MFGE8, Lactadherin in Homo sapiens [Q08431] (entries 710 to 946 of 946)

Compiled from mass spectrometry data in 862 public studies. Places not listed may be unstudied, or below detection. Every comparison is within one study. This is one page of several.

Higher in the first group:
• PMA vs untreated, in SNORD91A-inactivated cells [human K562 cells with SNORD91A gene inactivated]: 2.7× (n=4)
• CDS2 knockout vs control sgRNA [human K562 leukemia cells]: 3.2× (n=4)
• ATP6V1E1 knockdown vs non-targeting control [lysosomes isolated by Lyso-IP from human K562 CRISPRi cells (total lysosomal extract)]: 7.4× (n=3)
• imatinib-resistant ImR vs parental K562, both drug-free [human K562 chronic myeloid leukemia cells and their imatinib-resistant derivative ImR]: 1.4× (n=4)
• diabetic kidney disease vs non-diseased kidney [formalin-fixed paraffin-embedded kidney explant tissue from humans]: 2.3× (n=5)
• hypoxia (1% O2, 48 h) then 5-day normoxic recovery vs normoxia at day 25 [iPSC-derived kidney organoids at day 25 of differentiation]: 1.6× (n=4)
• differentiation day 4 (96 h) vs proliferating myoblasts (day -1) [immortalized human KM155C25 skeletal muscle satellite cells]: 1.6× (n=3)
• aortic valve stenosis vs mitral valve regurgitation [left ventricular myocardial tissue of human adults]: 1.9× (n=17)
• lymphocyte-rich hepatocellular carcinoma vs adjacent normal tissue [formalin-fixed paraffin-embedded liver tissue from patients with hepatocellular carcinoma]: 1.6× (n=13)
• day 15 of differentiation vs day 0, wild type [human LUHMES cells differentiated towards neurons in culture]: quantified only in WT day 15 (n=3)
• palbociclib (7 days) vs DMSO, in serum-containing medium [human MDA-MB-231 breast cancer cells]: 5.6× (n=2)
• palbociclib (7 days) vs DMSO, serum-free medium for the last 24 h [human MDA-MB-231 breast cancer cells]: 3.5× (n=3)
• HPV8-E7 wild type vs empty vector [culture supernatant of human N/TERT keratinocytes grown on fibronectin]: 1.6× (n=6)
• EZH2 inhibitor vs DMSO [human OCI-Ly18 diffuse large B cell lymphoma cells]: 1.5× (n=4)
• DOT1L inhibitor plus EZH2 inhibitor vs DMSO [human OCI-Ly18 diffuse large B cell lymphoma cells]: 2× (n=4)
• DOT1L inhibitor vs DMSO [human OCI-Ly8 diffuse large B cell lymphoma cells]: 2.1× (n=4)
• EZH2 inhibitor vs DMSO [human OCI-Ly8 diffuse large B cell lymphoma cells]: 2× (n=4)
• DOT1L inhibitor plus EZH2 inhibitor vs DMSO [human OCI-Ly8 diffuse large B cell lymphoma cells]: 6.4× (n=4)
• doxycycline-induced CDS2 knockout vs DMSO vehicle [human OMM2.5 uveal melanoma cells expressing Cas9 with a doxycycline-inducible CDS2 sgRNA]: 1.8× (n=3)
• wheldone (1 µM, 24 h) vs DMSO [human OV81.2 ovarian cancer cells]: 1.6× (n=3)
• re-adherent cells vs spheroids [human epithelial ovarian cancer cells]: 1.3× (n=3)
• wheldone (1 µM, 24 h) vs DMSO [human OVCAR3 ovarian cancer cells]: 1.7× (n=3)
• RMC-7977 (24 h) vs DMSO [human PANC-1 pancreatic cancer cells]: 1.9× (n=3)
• RMC-7977 (168 h) vs DMSO [human PANC-1 pancreatic cancer cells]: 11× (n=3)
• pancreatic ductal adenocarcinoma vs normal [formalin-fixed paraffin-embedded pancreas tissue from people]: 1.6× (n=9)
• day 59 duct-like organoids vs day 13 pancreatic progenitors [pancreatic cells differentiated in vitro from human embryonic stem cell line HUES8]: 1.6× (n=3)
• 5 uM brequinar (24 h) vs DMSO [human PaTu-8988T pancreatic cancer cells]: 1.8× (n=3)
• fragile X syndrome vs control [neurons differentiated from human pluripotent stem cells]: 2× (n=4)
• day 18 vs day 0 of neuronal induction, 2D culture [human ReNcell neural stem cells differentiated into neurons]: 4.2× (n=2)
• day 3 vs day 0 of neuronal induction, 3D culture [human ReNcell neural stem cells differentiated into neurons]: 3.9× (n=2)
• day 8 vs day 0 of neuronal induction, 3D culture [human ReNcell neural stem cells differentiated into neurons]: 6.6× (n=2)
• day 18 vs day 0 of neuronal induction, 3D culture [human ReNcell neural stem cells differentiated into neurons]: 11× (n=2)
• HFrEF with right ventricular dysfunction vs non-failing donor hearts [right ventricular myocardium of human hearts]: 2.4× (n=10)
• CTCF degradation by IAA (12 h) vs untreated [human SEM B-cell acute lymphoblastic leukemia cells carrying an auxin-inducible degron on CTCF]: 1.3× (n=3)
• CTCF degradation by IAA (24 h) vs untreated [human SEM B-cell acute lymphoblastic leukemia cells carrying an auxin-inducible degron on CTCF]: 1.5× (n=3)
• CTCF degradation by IAA (48 h) vs untreated [human SEM B-cell acute lymphoblastic leukemia cells carrying an auxin-inducible degron on CTCF]: 1.7× (n=3)
• 10 µM TBBPA vs DMSO (8 days) [in vitro differentiated human SGBS adipocytes]: 1.6× (n=4)
• retinoic acid (7 days) vs vehicle [human SH-SY5Y neuroblastoma cells]: 1.5× (n=3)
• differentiated vs undifferentiated, wild type [human SH-SY5Y neuroblastoma cells]: 9.2× (n=3)
• retinoic acid in 10% FBS for 6 days vs undifferentiated [human SH-SY5Y neuroblastoma cells]: 2.4× (n=3)
• retinoic acid then retinoic acid plus TPA in 10% FBS for 6 days vs undifferentiated [human SH-SY5Y neuroblastoma cells]: 2.7× (n=3)
• retinoic acid in 3% FBS for 6 days vs undifferentiated [human SH-SY5Y neuroblastoma cells]: 2.2× (n=3)
• retinoic acid then retinoic acid plus TPA in 3% FBS for 6 days vs undifferentiated [human SH-SY5Y neuroblastoma cells]: 3× (n=3)
• CDS2 knockout vs control sgRNA [human SK-MEL-2 melanoma cells]: 1.7× (n=4)
• MPP8 knockout vs non-targeting control [human SK-N-BE2 neuroblastoma cells expressing Cas9]: quantified only in MPP8 knockout (n=3)
• hypoxia vs normoxia, both at pH 6.4 [human SW1222 colorectal cancer cells]: 2.5× (n=3)
• acidic pH 6.4 vs pH 7.4, both in hypoxia [human SW1222 colorectal cancer cells]: 1.9× (n=3)
• chloroquine vs untreated [small extracellular vesicles from human triple-negative breast cancer cells]: 1.5× (n=3)
• temozolomide for 6 days vs untreated [human U251 glioblastoma cells under continuous temozolomide treatment]: 1.7× (n=5)
• temozolomide for 10 days vs untreated [human U251 glioblastoma cells under continuous temozolomide treatment]: 1.9× (n=5)
• temozolomide for 13 days vs untreated [human U251 glioblastoma cells under continuous temozolomide treatment]: 1.8× (n=5)
• aging vs control [human WI-38 fibroblast cells]: 2.9×

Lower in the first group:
• 22Rv1 prostate cancer cells vs benign RWPE-1 cells, both in MEM [human 22Rv1 prostate cancer cells vs human RWPE-1 benign prostate epithelial cells]: 7.3× (n=3)
• nsp15 K290A EndoU mutant vs wild-type SARS-CoV-2 (72 h) [human stem cell-derived lung alveolar type II epithelial cells]: 1.7× (n=3)
• about 26 weeks vs about 20 weeks of gestation [albumin-depleted amniotic fluid from pregnant women]: 1.5× (n=7)
• about 31-33 weeks vs about 20 weeks of gestation [albumin-depleted amniotic fluid from pregnant women]: 2.3× (n=7)
• about 31-33 weeks vs about 26 weeks of gestation [albumin-depleted amniotic fluid from pregnant women]: 1.6× (n=7)
• term vs second trimester gestation [extracellular vesicles isolated from human amniotic fluid]: 1.7× (n=6)
• SARS-CoV-2 infection vs mock [primary human brain astrocytes cultured from healthy cortical tissue]: 1.6× (n=3)
• HIV-1 and SARS-CoV-2 co-infection vs mock [primary human brain astrocytes cultured from healthy cortical tissue]: 1.8× (n=3)
• 7 days storage vs immediate processing, citrate tube [large extracellular vesicles isolated from blood plasma of healthy adults]: 4.1× (n=3)
• CHIR99021 vs untreated [concentrated conditioned medium of human bone marrow-derived multipotent stromal cells cultured in serum-free medium]: 1.8× (n=4)
• CHIR99021 plus IFN-gamma vs untreated [concentrated conditioned medium of human bone marrow-derived multipotent stromal cells cultured in serum-free medium]: 1.9× (n=4)
• DZNep vs vehicle, SARS-CoV-2 infected [primary normal human bronchial epithelial cells (NHBE) grown in culture]: 1.5× (n=6)
• hESC-macrophage engraftment vs no macrophages, day 3 [engineered cardiac microtissues from human embryonic stem cell-derived cardiomyocytes and fibroblasts]: 1.6× (n=7)
• complicated lesion vs atheromatous plaque [human carotid artery tissue]: 9.2× (n=5)
• complicated lesion vs healthy artery [human carotid artery tissue]: 9.4× (n=5)
• development group (neonates and infants) vs children and adults [brain microvessels isolated from post-mortem human cortex]: 2.7× (n=10)
• day 25 vs day 0 of differentiation [human cerebral organoids derived from stem cells]: 2.8× (n=4)
• day 43 vs day 0 of differentiation [human cerebral organoids derived from stem cells]: 2.8× (n=4)
• day 70 vs day 0 of differentiation [human cerebral organoids derived from stem cells]: 3.1× (n=4)
• day 120 vs day 0 of differentiation [human cerebral organoids derived from stem cells]: 2.8× (n=4)
• subarachnoid hemorrhage vs control [cerebrospinal fluid from human patients]: 2× (n=4)
• wild-type anastellin (30 µM, 24 h) vs untreated [conditioned basal media from primary human coronary artery smooth muscle cells]: 2.5× (n=3)
• L37AY40A mutant anastellin (30 µM, 24 h) vs untreated [conditioned basal media from primary human coronary artery smooth muscle cells]: 2.4× (n=3)
• cortical organoids (IDMA medium) vs undifferentiated iPSCs [10-week cortical organoids differentiated from human induced pluripotent stem cells vs human induced pluripotent stem cells (UCLiOO017-A-1 line)]: 5× (n=3)
• cortical organoids (BrainPhys medium) vs undifferentiated iPSCs [10-week cortical organoids differentiated from human induced pluripotent stem cells vs human induced pluripotent stem cells (UCLiOO017-A-1 line)]: 15× (n=3)
• DTT vs no DTT, both with PDGF [human dermal fibroblasts]: 1.8× (n=3)
• 120 days of differentiation vs undifferentiated stem cells [human neocortex-derived neuroepithelial stem cell cultures]: 4× (n=2)
• embryoid bodies vs iPSCs [embryoid bodies differentiated from human hi12 iPSCs vs human hi12 induced pluripotent stem cells]: 1.7× (n=3)
• embryoid body differentiation vs undifferentiated stem cells [embryoid bodies differentiated from human H9 embryonic stem cells vs human H9 embryonic stem cells]: 1.6× (n=3)
• embryoid body differentiation vs undifferentiated stem cells [embryoid bodies differentiated from human HS980 embryonic stem cells vs human HS980 embryonic stem cells]: 2.3× (n=3)
• neoplastic parenchyma vs histologically healthy acinar parenchyma [microdissected parenchymal regions of pancreas from pancreatic ductal adenocarcinoma patients]: 2.5× (n=9)
• CB093 (24 h) vs DMSO [human HCT-116 colon cancer cells]: 1.7× (n=4)
• BI03058451 (1 µM, 24 h) vs DMSO [human HEK293 cells]: 1.8× (n=3)
• cycloheximide (100 µg/ml, 24 h) vs DMSO [human HEK293 cells]: 1.9× (n=3)
• CC-885 (1 µM, 24 h) vs DMSO [human HEK293 cells]: 1.8× (n=3)
• COX6B1 knockout vs wild type [human HEK293 cells]: 1.7× (n=3)
• doxycycline-induced SPG7 E409Q vs uninduced (DMSO) [human HEK cells with inducible His-tagged SPG7]: 2.1× (n=5)
• 5 µM tebufenpyrad (24 h) vs DMSO solvent control [culture medium of differentiated human HepaRG cells]: 3.5× (n=3)
• 10 µM tebufenpyrad (24 h) vs DMSO solvent control [culture medium of differentiated human HepaRG cells]: 11× (n=3)
• 10 µM tebufenpyrad vs DMSO solvent control, 24 h [culture medium of differentiated human HepaRG cells]: 7.2× (n=3)
• HNF4A DNA-binding domain deletion vs wild type, at day 9 [hepatic progenitor cells (day 9 of differentiation) derived from human embryonic stem cells]: 4.5× (n=4)
• HNF4A SUMO consensus motif mutant (K365R, D367A) vs wild type, at day 9 [hepatic progenitor cells (day 9 of differentiation) derived from human embryonic stem cells]: 2.3× (n=4)
• HNF4A DNA-binding domain deletion vs wild type, at day 16 [immature hepatocytes (day 16 of differentiation) derived from human embryonic stem cells]: 9.5× (n=4)
• monkeypox virus infection (24 h) vs mock infection (24 h) [human HFF-1 foreskin fibroblast cells]: 2.4× (n=5)
• MVA infection (8 h) vs mock-infected [human HFFF-TERT telomerase-immortalised foreskin fibroblasts]: 1.6× (n=2)
• MVA infection (12 h) vs mock-infected [human HFFF-TERT telomerase-immortalised foreskin fibroblasts]: 1.7× (n=2)
• MVA infection (18 h) vs mock-infected [human HFFF-TERT telomerase-immortalised foreskin fibroblasts]: 1.6× (n=2)
• MVA infection with cytosine arabinoside (18 h) vs mock-infected [human HFFF-TERT telomerase-immortalised foreskin fibroblasts]: 1.6× (n=2)
• narciclasine (24 h) vs DMSO [human HMC3 microglial cells]: 1.8× (n=3)
• Zika virus infection vs mock, in empty-vector control cells [human Huh7.5 hepatoma cells transduced with lentivirus]: quantified only in control mock (n=4)
• dengue virus 2 infection vs mock, in empty-vector control cells [human Huh7.5 hepatoma cells transduced with lentivirus]: quantified only in control mock (n=5)
• hydrogen peroxide (2 h, lysed 24 h later) vs untreated [proliferative early-passage human IMR90 lung fibroblasts]: 1.7× (n=3)
• Ngn2-induced neurons (18 days) vs hiPSCs [human hiPSC-derived Ngn2-induced neurons vs human hiPSCs]: 2.9× (n=2)
• day 6 vs day 0 of neuronal differentiation [H9 human embryonic stem cells differentiating into induced neurons by NGN2 induction]: 1.5× (n=2)
• day 8 vs day 0 of neuronal differentiation [H9 human embryonic stem cells differentiating into induced neurons by NGN2 induction]: 1.9× (n=2)
• 9 days of differentiation vs undifferentiated iPSCs [human iPSC-derived NGN2-induced glial-free excitatory neurons (igNeurons) differentiated from iPSCs]: 3.1× (n=3)
• day 40 neurons vs undifferentiated iPSCs [human iPSC-derived NGN2-induced glial-free excitatory neurons (igNeurons) differentiated from iPSCs]: 6.5× (n=3)
• day 7 of neuronal induction vs undifferentiated iPSCs [human iPSC-derived cells carrying doxycycline-inducible NGN2, cultured feeder-free]: 3× (n=3)
• day 14 of neuronal induction vs undifferentiated iPSCs [human iPSC-derived cells carrying doxycycline-inducible NGN2, cultured feeder-free]: 1.8× (n=3)
• JC polyomavirus infection (day 14) vs mock infection [small extracellular vesicles from the supernatant of human iPSC-derived astrocytes]: 2.5× (n=4)
• JC polyomavirus infection (day 21) vs mock infection [small extracellular vesicles from the supernatant of human iPSC-derived astrocytes]: 2.9× (n=4)
• JC polyomavirus infection (day 28) vs mock infection [small extracellular vesicles from the supernatant of human iPSC-derived astrocytes]: 2.2× (n=4)
• iPSC-derived endothelial cells (day 21) vs undifferentiated iPSCs [human iPSC-derived endothelial cells vs human induced pluripotent stem cells]: 3.7× (n=3)
• day 17 of differentiation vs day 0 [human induced pluripotent stem cells differentiated into keratinocytes in culture]: 2.2× (n=5)
• passage 0 vs day 17 of differentiation [human induced pluripotent stem cells differentiated into keratinocytes in culture]: 3× (n=5)
• 1000 nM PTN vs untreated [human iPSC-derived microglia-like cells]: 1.8× (n=4)
• day 3 of neuronal differentiation vs undifferentiated iPSCs [human KOLF2.1J iPSCs differentiated into neurons in culture]: 2.2× (n=5)
• day 10 of neuronal differentiation vs undifferentiated iPSCs [human KOLF2.1J iPSCs differentiated into neurons in culture]: 2.4× (n=5)
• day 14 of neuronal differentiation vs undifferentiated iPSCs [human KOLF2.1J iPSCs differentiated into neurons in culture]: 2.1× (n=5)
• day 21 of neuronal differentiation vs undifferentiated iPSCs [human KOLF2.1J iPSCs differentiated into neurons in culture]: 1.9× (n=5)
• day 28 of neuronal differentiation vs undifferentiated iPSCs [human KOLF2.1J iPSCs differentiated into neurons in culture]: 2.7× (n=5)
• day 1 vs day 0 of doxycycline-induced NGN3 differentiation [human NGN3-inducible iPSC-derived neurons (NGN3m line) differentiated in culture]: 2.5× (n=3)
• day 3 vs day 0 of doxycycline-induced NGN3 differentiation [human NGN3-inducible iPSC-derived neurons (NGN3m line) differentiated in culture]: 12× (n=3)
• day 5 vs day 0 of doxycycline-induced NGN3 differentiation [human NGN3-inducible iPSC-derived neurons (NGN3m line) differentiated in culture]: 6.1× (n=3)
• day 4 of differentiation vs day 0 iPSCs [human Ff-I01 iPSCs differentiated into hepatocyte-like cells in 2D culture]: 7.6× (n=2)
• day 7 of differentiation vs day 0 iPSCs [human Ff-I01 iPSCs differentiated into hepatocyte-like cells in 2D culture]: 3.9× (n=3)
• day 9 of differentiation vs day 0 iPSCs [human Ff-I01 iPSCs differentiated into hepatocyte-like cells in 2D culture]: 2.3× (n=3)
• day 11 of differentiation vs day 0 iPSCs [human Ff-I01 iPSCs differentiated into hepatocyte-like cells in 2D culture]: 1.6× (n=3); this study has 3 more such comparisons
• erdafitinib-resistant vs parental [human JMSU1 bladder cancer cells]: 1.5× (n=3)
• chronic BRAF-inhibitor resistant vs parental, both DMSO-treated [human K029A melanoma cells]: 4.1× (n=3)
• pitavastatin plus GGPP vs pitavastatin alone, in BRAF-inhibitor resistant cells [human K029A melanoma cells]: 2.1× (n=3)
• hepatocellular carcinoma vs intrahepatic cholangiocarcinoma on normal liver [fresh-frozen tumour tissue from patients with liver or bile duct cancers]: 8.9× (n=6)
• LNCaP prostate cancer cells vs benign RWPE-1 cells, both in MEM [human LNCaP prostate cancer cells vs human RWPE-1 benign prostate epithelial cells]: 11× (n=3)
• compound T (48 h) vs DMSO [human LNCaP cells]: 1.6× (n=3)
• doxycycline-induced expanded PABPN1 (Ala16) vs vehicle [cytosolic fraction of human MB135 myoblasts with inducible PABPN1 Ala16]: 1.9× (n=3)
• doxycycline-induced expanded PABPN1 (Ala16) vs vehicle [soluble nuclear fraction of human MB135 myoblasts with inducible PABPN1 Ala16]: 3× (n=3)
• 3T3-L1A-derived extracellular vesicles (2 µg/ml, 48 h) vs untreated [human MCF-7 breast cancer cells]: 2× (n=9)
• long-term estrogen-deprived (LTED) vs parental, both serum-starved and unstimulated [human MCF7 breast cancer cells]: 2× (n=3)
• Melbourne Medium vs conventional DMEM, both in 2D culture [human MDA-MB-231 breast cancer cells]: 2.1× (n=4)
• 100 nM crenolanib vs DMSO control [extracellular vesicles secreted by human MOLM-14 acute myeloid leukemia cells]: 2.4× (n=3)
• 10 nM crenolanib plus 50 nM HPI-1 vs DMSO control [extracellular vesicles secreted by human MOLM-14 acute myeloid leukemia cells]: 2.1× (n=3)
• day 21 neural stem cells vs day 0 iPSCs [3D neural stem cell spheroids derived from human SBAD2 iPSCs by neural induction vs human SBAD2 induced pluripotent stem cells]: 2.6× (n=5)
• vvDD-IL2 vaccinia virus infection vs mock [human PANC-1 pancreatic carcinoma cells]: 1.6× (n=4)
• acinar cell carcinoma vs normal [formalin-fixed paraffin-embedded pancreas tissue from people]: 2.1× (n=9)
• pancreatoblastoma vs normal [formalin-fixed paraffin-embedded pancreas tissue from people]: 1.7× (n=9)
• PDGFB vs DMSO [conditioned medium of human pancreatic stellate cells]: 1.6× (n=3)
• SHP099 vs DMSO [conditioned medium of human pancreatic stellate cells]: 1.9× (n=3)
• PC3 prostate cancer cells vs benign RWPE-1 cells, both in MEM [human PC3 prostate cancer cells vs human RWPE-1 benign prostate epithelial cells]: 8.4× (n=3)
• STAU1 knockdown vs control [human RD embryonal rhabdomyosarcoma cells]: 2.4× (n=3)
• 12 h after enzymatic dissociation vs undissociated monolayer [human induced pluripotent stem cell-derived retinal pigment epithelium monolayers]: 1.8× (n=3)
• 48 h after enzymatic dissociation vs undissociated monolayer [human induced pluripotent stem cell-derived retinal pigment epithelium monolayers]: 1.7× (n=3)
• 10 µM TBBPS vs DMSO (4 days) [in vitro differentiated human SGBS adipocytes]: 1.7× (n=4)
• rosiglitazone vs DMSO (8 days) [in vitro differentiated human SGBS adipocytes]: 1.6× (n=3)
• 10 µM TBBPS vs DMSO (8 days) [in vitro differentiated human SGBS adipocytes]: 1.6× (n=4)
• 10 µM TCBPS vs DMSO (8 days) [in vitro differentiated human SGBS adipocytes]: 1.5× (n=4)
• 7 days after wounding vs 1 day after wounding [full-thickness skin biopsies from leg wounds of healthy older adults]: 1.5× (n=14)
• 1 day vs 0 min of differentiation [human pluripotent stem cells differentiating into cerebral organoids]: 1.7× (n=4)
• 4 days vs 0 min of differentiation [human pluripotent stem cells differentiating into cerebral organoids]: 2.5× (n=4)
• 8 days vs 0 min of differentiation [human pluripotent stem cells differentiating into cerebral organoids]: 2.7× (n=4)
• chronic vs acute stimulation at day 6 [in vitro stimulated primary human T cells]: 3.5× (n=3)
• chronic vs acute stimulation at day 8 [in vitro stimulated primary human T cells]: 3.1× (n=3)
• 32 °C vs 37 °C in non-silencing control cells [human U-2 OS osteosarcoma cells]: 2× (n=4)
• TBXT-inhibiting DARPin D4 vs control DARPin E3_5, both with non-targeting sgRNA [human UM-Chor1 chordoma cells expressing Cas9]: 5× (n=3)
• TBXT-inhibiting DARPin D4 vs control DARPin E3_5, both with IGFBP3 knockout [human UM-Chor1 chordoma cells expressing Cas9]: 5.2× (n=3)
• fibroid vs myometrium [uterine fibroid tissue from women undergoing surgery vs uterine myometrium tissue from women undergoing surgery for uterine fibroids]: 1.5× (n=39)
• etoposide-resistant WERI-ETOR vs parental WERI-RB1 [human WERI-RB1 retinoblastoma cells]: 2.2× (n=5)

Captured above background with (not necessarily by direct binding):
• HA-calnexin pull-down vs HA tag alone, mock-infected [anti-HA pull-downs from human A549 cells constitutively expressing HA-tagged proteins]: quantified only in CNX mock (n=4)
• extracellular vesicles vs conditioned medium [extracellular vesicles from primary human adipose-derived stem/stromal cells cultured in serum-free medium vs conditioned medium of primary human adipose-derived stem/stromal cells cultured in serum-free medium]: 47× (n=3)
• TMEM192-HA Lyso-IP of wild type cells vs cells without HA tag [anti-HA Lyso-IP from human ARPE19 cells]: quantified only in wild type (n=4)
• anti-PD-L1 proximity biotinylation pull-down vs IgG1 isotype control [streptavidin pull-downs of surface proximity-biotinylated proteins from human BLM melanoma cells]: 6.1× (n=3)
• extracellular vesicles vs conditioned medium [extracellular vesicles from primary human dermal fibroblasts cultured in serum-free medium vs conditioned medium of primary human dermal fibroblasts cultured in serum-free medium]: 38× (n=3)
• IQGAP3 promoter region 1 DNA pull-down vs control pull-down [biotinylated DNA pull-downs from nuclear extracts of human glioblastoma stem cells]: 8.2× (n=2)
• IQGAP3 promoter region 2 DNA pull-down vs control pull-down [biotinylated DNA pull-downs from nuclear extracts of human glioblastoma stem cells]: 8× (n=2)
• EGFP-MAST1 truncation mast27 pull-down vs EGFP alone [GFP-Trap pull-downs from human HEK293 cells overexpressing EGFP-tagged constructs]: quantified only in MAST1 trunc 27 (n=3)
• EGFP-MAST1 truncation mast116 pull-down vs EGFP alone [GFP-Trap pull-downs from human HEK293 cells overexpressing EGFP-tagged constructs]: quantified only in MAST1 trunc 116 (n=3)
• EGFP-MAST1 truncation mast168 pull-down vs EGFP alone [GFP-Trap pull-downs from human HEK293 cells overexpressing EGFP-tagged constructs]: quantified only in MAST1 trunc 168 (n=3)
• MAGOH-Δ37 pull-down vs anti-FLAG control [anti-FLAG pull-downs from human HEK-293 cells]: 2.4× (n=3)
• TMEM192-3xHA vs TMEM192-2xFLAG IP, in parental cells [lysosome immunoprecipitations from human 293T cells expressing tagged TMEM192]: 9.8× (n=4)
• EMC1-myc (Bpa variants) pull-down vs empty vector control [anti-myc pull-downs from human HEK293T cells]: 4.2× (n=4)
• PRICKLE3 miniTurboID vs miniTurboID alone [streptavidin pull-downs of biotinylated proteins from human HEK293 T-REx cells expressing miniTurboID-V5]: 6.3× (n=5)
• anti-AAK1 IP from wild-type vs AAK1 knockout cells [anti-AAK1 immunoprecipitates from human hTERT RPE1 cells]: quantified only in wild-type IP (n=4)
• STAT1-TurboID vs TurboID-GFP, both with IFN-α2 for 20 min [streptavidin pull-downs of biotinylated proteins from human MRC-5/hTERT lung fibroblasts expressing TurboID fusions]: 5× (n=3)
• STAT1-TurboID vs TurboID-GFP, both with IFN-α2 for 120 min [streptavidin pull-downs of biotinylated proteins from human MRC-5/hTERT lung fibroblasts expressing TurboID fusions]: 3.3× (n=3)
• surface-biotinylated capture vs control capture, hypoxia [streptavidin pull-downs from patient-derived glioblastoma culture U3017MG]: 32× (n=3)
• endocytosed biotinylated capture vs control capture, hypoxia [streptavidin pull-downs from patient-derived glioblastoma culture U3017MG]: 19× (n=3)
• 3D spheres enriched for cancer stem cells vs adherent 2D culture [primary high-grade serous ovarian cancer cells derived from patient ascites and cultured ex vivo]: 2× (n=10)
• OB-b3 probe (1 µM) vs null probe (20 µM) [biotin-azide Neutravidin pull-downs of photo-crosslinked probe-labelled proteins from human SJSA-1 cells]: quantified only in OB-b3 probe (n=4)
• basolateral biotinylated pull-down vs non-biotinylated background [NeutrAvidin pull-downs from polarized human T84 cell monolayers on transwell inserts]: 14× (n=4)
• Cav-1 pull-down vs IgG isotype control pull-down [anti-Cav-1 pull-downs from human XG-21 myeloma cells vs anti-IgG isotype control pull-downs from human XG-21 myeloma cells]: quantified only in Cav-1 IP (n=5)

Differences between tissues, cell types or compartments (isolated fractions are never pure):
• anion exchange early peak vs protein extract [guanidine-HCl extracts of thoracic aortic aneurysm tissue from patients]: 1.6× lower (n=3)
• CAF secretome vs colorectal cancer cell secretome [Homo sapiens culture medium]: 2.6× higher (n=9)
• cancer-associated fibroblasts vs cancer cell lines [Homo sapiens]: 11× higher (n=3)
• P1 subpopulation vs unfractionated bulk sEVs [Homo sapiens cardiac progenitor cells extracellular vesicles]: 1.6× higher (n=4)
• P2 subpopulation vs unfractionated bulk sEVs [Homo sapiens cardiac progenitor cells extracellular vesicles]: 2× higher (n=4)
• P3 vs P2 subpopulation [small extracellular vesicles from human cardiac progenitor cell cultures, SEC-separated]: 2.4× lower (n=4)
• isolated cerebral vessels vs bulk cortical tissue [cortical brain tissue of healthy adult humans]: 20× higher (n=4)
• extracellular vesicles vs input CSF [Homo sapiens cerebrospinal fluid]: 34× higher (n=2, technical repeats)
• exomeres vs extracellular vesicle pellet, 2D culture [conditioned medium of human DiFi colorectal cancer cells]: quantified only in EV pellet 2D (n=3)
• supermeres vs extracellular vesicle pellet, 2D culture [conditioned medium of human DiFi colorectal cancer cells]: quantified only in EV pellet 2D (n=3)
• exomeres vs extracellular vesicle pellet, 3D culture [conditioned medium of human DiFi colorectal cancer cells]: 8.1× lower (n=3)
• supermeres vs extracellular vesicle pellet, 3D culture [conditioned medium of human DiFi colorectal cancer cells]: quantified only in EV pellet 3D (n=3)
• non-vesicular fraction vs small EVs [conditioned medium of human DiFi colorectal cancer cells grown in a 3D hollow-fiber bioreactor]: 20× lower (n=4)
• embryonic stem cells vs foreskin fibroblasts [Homo sapiens]: 3.7× lower (n=3)
• fibroblasts vs embryonic stem cells [Homo sapiens]: 3.7× higher (n=3)
• fibroblastic foci vs IPF alveoli [laser-capture microdissected formalin-fixed lung tissue from humans]: 2.3× higher (n=12)
• foreskin fibroblasts vs H9 embryonic stem cells [Homo sapiens]: 2× lower (n=3)
• nuclear vs cytoplasmic fraction, mock-infected [Homo sapiens foreskin fibroblasts]: 2× higher (n=3)
• HBMEC/ciB vs hCMEC/D3 plasma membrane [Homo sapiens plasma membrane]: 4.4× lower (n=3)
• hepatic stellate cells vs hepatocytes [Homo sapiens]: quantified only in Stellate cells (n=3)
• HUVECs vs iPSCs [Homo sapiens]: 46× lower (n=3)
• hiPS cells vs HEK293 cells, both carrying inducible KRAB-dCas9 [Homo sapiens]: 21× higher (n=3)
• 30,000 g pellet vs 10,000 g pellet [extracellular vesicles from conditioned medium of human Jurkat cells]: 1.8× higher (n=3)
• 100,000 g pellet vs 10,000 g pellet [extracellular vesicles from conditioned medium of human Jurkat cells]: 3.2× higher (n=3)
• KURAMOCHI vs NIHOVCAR3 cells [Homo sapiens]: 3.2× higher (n=6)
• KURAMOCHI vs CAOV3 cells [Homo sapiens]: 5.9× lower (n=6)
• blood vessels vs alveoli [laser-microdissected formalin-fixed paraffin-embedded lung sections from people with idiopathic pulmonary fibrosis]: 20× higher (n=3)
• MDA-MB-231 exosomes vs MCF7 exosomes [Homo sapiens extracellular vesicles]: 4× higher (n=4)
• MoVes vs small EVs [extracellular vesicles from human MDA-MB-231 breast cancer cells]: 6.1× lower (n=3)
• MDA-MB-453 exosomes vs MCF7 exosomes [Homo sapiens extracellular vesicles]: 9.2× lower (n=4)
• extracellular vesicle fraction vs soluble factor fraction [serum-free conditioned medium of human MRC5 lung fibroblasts]: 11× higher (n=5)
• nucleus vs cytosol [human neural stem cells]: 3.2× higher (n=4)
• islets vs exocrine tissue, non-pregnant [Homo sapiens]: 1.6× lower (n=6)
• stroma vs tumor epithelium [Homo sapiens]: 8.6× higher (n=15)
• RS4;11 B-ALL cells vs EBV B lymphoblastoid cells [Homo sapiens cell surface]: 31× higher (n=3)
• skull vs pelvis [Homo sapiens]: 4.7× higher (n=15)
• skull vs vertebra [Homo sapiens]: 2.8× higher (n=15)
• subacromial bursa vs supraspinatus tendon [Homo sapiens]: 4.8× lower (n=7)
• small extracellular vesicles vs cell lysate [human SW480 colorectal cancer cells]: quantified only in SW480 sEV (n=3)
• large extracellular vesicles vs cell lysate [human SW480 colorectal cancer cells]: quantified only in SW480 lEV (n=3)
• small membrane-bound remnants vs cell lysate [human SW480 colorectal cancer cells]: quantified only in SW480 sMB-R (n=3)
• small extracellular vesicles vs cell lysate [human SW620 colorectal cancer cells]: quantified only in SW620 sEV (n=3)
• large extracellular vesicles vs cell lysate [human SW620 colorectal cancer cells]: quantified only in SW620 lEV (n=3)
• small membrane-bound remnants vs cell lysate [human SW620 colorectal cancer cells]: quantified only in SW620 sMB-R (n=3)
• extracellular vesicles vs whole cell lysate [Homo sapiens trophectoderm stem cells]: 440× higher (n=6)

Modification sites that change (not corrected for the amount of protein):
• S42 phosphorylation (Q08431): 10% serum (10 min) vs untreated [human cardiac myocytes (HCM) in culture]: 52× lower (n=4)